Tcl1b4 Protein TCL1B4 in Mus musculus [P56844]

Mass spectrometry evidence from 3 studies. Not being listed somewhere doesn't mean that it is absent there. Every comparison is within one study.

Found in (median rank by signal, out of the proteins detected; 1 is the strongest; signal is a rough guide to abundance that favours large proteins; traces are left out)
- late 1-cell embryo | rank 1000 of 5200 (2 studies, 960 to 1100)
- MII oocytes | rank 1100 of 5200 (2 studies, 920 to 1300)
- late 2-cell embryo | rank 1100 of 5200 (2 studies, 1000 to 1200)
- oocytes and preimplantation embryos | rank 1500 of 2600 (1 study)

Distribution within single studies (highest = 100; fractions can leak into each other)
- late 1-cell embryo 100, late 2-cell embryo 95, MII oocytes 95, 4-cell embryo 75, down to blastocyst 6

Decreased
- 8-cell embryo vs 4-cell embryo [mouse oocytes and preimplantation embryos]: 2x (n=3)
- morula vs 8-cell embryo [mouse oocytes and preimplantation embryos]: 2x (n=3)